Homo sapiens NIPAL4 (Magnesium transporter NIPA4)

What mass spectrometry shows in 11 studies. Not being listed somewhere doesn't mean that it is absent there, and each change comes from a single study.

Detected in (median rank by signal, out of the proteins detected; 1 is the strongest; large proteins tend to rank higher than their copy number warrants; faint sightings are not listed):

  melanoma cells — #590 of 7400 (1 study)
  leukocytes — #560 of 880 (1 study)
  A2780 cells — #1700 of 7600 (2 studies, 420 to 2900)
  organotypic epidermis — #4400 of 6700 (1 study)
  skin organoid epidermis — #4700 of 7100 (1 study)
  head and neck squamous cell carcinoma tumor — #6200 of 9200 (1 study)

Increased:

  lesional vs non-lesional skin of psoriasis patients, in laser-microdissected inner epidermis (excluding stratum corneum) of human skin biopsies: 1.6x (n=8)

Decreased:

  Sertoli cell only syndrome vs obstructive azoospermia with normal spermatogenesis, in formalin-fixed paraffin-embedded testis biopsies from men with azoospermia: 2.2x (n=9)

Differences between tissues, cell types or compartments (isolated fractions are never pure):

  100,000 g pellet vs 10,000 g pellet, in extracellular vesicles from conditioned medium of human Jurkat cells: quantified only in 10K pellet (n=3)

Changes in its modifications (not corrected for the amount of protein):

  S365 phosphorylation (Q0D2K0): DYRK1A(WT)-SFB overexpression vs parental, in human RPE-1 retinal pigment epithelial cells: 1.9x higher (n=4)
  S365 phosphorylation (Q0D2K0): kinase-dead DYRK1A(K188R)-SFB vs wild-type DYRK1A-SFB overexpression, in human RPE-1 retinal pigment epithelial cells: 2.3x lower (n=4)